Oryza sativa Os01g0748900, Os01g0748900 protein

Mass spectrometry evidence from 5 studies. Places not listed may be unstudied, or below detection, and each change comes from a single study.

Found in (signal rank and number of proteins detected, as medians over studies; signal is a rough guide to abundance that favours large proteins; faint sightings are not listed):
seedling	no. 2000 of 4200 (1 study)
seed	no. 2600 of 6000 (1 study)
shoot	no. 2600 of 4300 (1 study)
shoot (Oryza sativa with Rhizoctonia solani)	no. 2600 of 4300 (1 study)
leaf	no. 3400 of 7500 (3 studies, 2500 to 3600)